# SLC44A3, Choline transporter-like protein 3, Homo sapiens

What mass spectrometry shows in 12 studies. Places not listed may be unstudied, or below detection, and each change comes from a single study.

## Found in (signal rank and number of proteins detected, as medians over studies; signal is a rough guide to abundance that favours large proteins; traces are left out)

* patient-derived tumoroids — #3300 of 6600 (1 study)
* induced neurons — #3800 of 7600 (1 study)
* exocrine pancreas — #4300 of 6700 (1 study)
* SK-MEL-28 cells — #6700 of 11000 (1 study)

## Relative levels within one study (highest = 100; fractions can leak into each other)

* HCC70 cells 100, HCC1954 cells 81, SK-BR-3 cells 77, HCC1937 cells 69, down to BT-549 cells 32

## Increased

* H9 human embryonic stem cells differentiating into induced neurons by NGN2 induction; day 1 vs day 0 of neuronal differentiation: 6.2× (n=2)
* H9 human embryonic stem cells differentiating into induced neurons by NGN2 induction; day 2 vs day 0 of neuronal differentiation: 19× (n=2)
* H9 human embryonic stem cells differentiating into induced neurons by NGN2 induction; day 4 vs day 0 of neuronal differentiation: 25× (n=2)
* H9 human embryonic stem cells differentiating into induced neurons by NGN2 induction; day 6 vs day 0 of neuronal differentiation: 38× (n=2); this study has 4 more such comparisons
* human iPSC-derived cells carrying doxycycline-inducible NGN2, cultured feeder-free; day 7 of neuronal induction vs undifferentiated iPSCs: quantified only in Day 7 neurons (n=3)
* human iPSC-derived cells carrying doxycycline-inducible NGN2, cultured feeder-free; day 14 of neuronal induction vs undifferentiated iPSCs: quantified only in Day 14 neurons (n=3)
* human KOLF2.1J iPSCs differentiated into neurons in culture; day 10 of neuronal differentiation vs undifferentiated iPSCs: 5.2× (n=5)
* human KOLF2.1J iPSCs differentiated into neurons in culture; day 14 of neuronal differentiation vs undifferentiated iPSCs: 6× (n=5)
* human KOLF2.1J iPSCs differentiated into neurons in culture; day 21 of neuronal differentiation vs undifferentiated iPSCs: 8.3× (n=5)
* human NGN3-inducible iPSC-derived neurons (NGN3m line) differentiated in culture; day 5 vs day 0 of doxycycline-induced NGN3 differentiation: quantified only in Day 5 (n=3)
* human NCI-H1944 lung adenocarcinoma cells; IFN-γ (48 h) vs no IFN-γ, both with negative control siRNA: 1.4× (n=3)

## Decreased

* laser-microdissected epithelial cells from human fallopian tube lesions and high-grade serous carcinoma; STIL vs FOXJ1-negative epithelium: 2.5× (n=8)
* laser-microdissected epithelial cells from human fallopian tube lesions and high-grade serous carcinoma; invasive carcinoma vs FOXJ1-negative epithelium: 1.6× (n=6)
* early-stage non-small cell lung cancer tumours; squamous cell carcinoma vs adenocarcinoma: 1.5× (n=32)
* early-stage non-small cell lung cancer tumours; large cell carcinoma vs adenocarcinoma: 1.7× (n=22)
* early-stage non-small cell lung cancer tumours; large cell neuroendocrine carcinoma vs adenocarcinoma: 1.9× (n=10)

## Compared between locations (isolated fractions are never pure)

* laser-microdissected formalin-fixed paraffin-embedded lung sections from people with idiopathic pulmonary fibrosis; blood vessels vs alveoli: 16× higher (n=3)